## Uncharacterized protein (EHD4) in Gallus gallus

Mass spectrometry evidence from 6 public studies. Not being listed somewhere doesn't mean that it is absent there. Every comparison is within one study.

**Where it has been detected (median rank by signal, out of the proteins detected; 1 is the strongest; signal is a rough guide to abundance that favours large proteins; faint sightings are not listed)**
embryonic fibroblasts [rank 540 of 2300 (1 study)]
bursa of Fabricius (Gallus gallus with Reticuloendotheliosis virus) [rank 1600 of 5600 (1 study)]
chondrogenic micromass culture [rank 1900 of 5900 (1 study)]
midbrain [rank 2900 of 5800 (1 study)]
brain [rank 3500 of 6300 (1 study)]
liver [rank 3600 of 5300 (1 study)]

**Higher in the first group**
day 15 vs day 1 of chondrogenic culture — chondrogenic micromass cultures from chicken embryonic limb bud chondroprogenitor cells — 2.5-fold (n=3)
day 6 vs day 1 of chondrogenic culture — chondrogenic micromass cultures from chicken embryonic limb bud chondroprogenitor cells — 1.8-fold (n=3)